# Ornithine aminotransferase (ota), Neurospora crassa

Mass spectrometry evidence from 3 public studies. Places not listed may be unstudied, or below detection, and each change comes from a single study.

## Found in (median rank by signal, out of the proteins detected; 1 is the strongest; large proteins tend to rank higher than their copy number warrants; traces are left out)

cultured cells; rank 310 of 3200 (2 studies, 150 to 480)
mycelium; rank 390 of 3600 (1 study)
conidia; rank 420 of 3600 (1 study)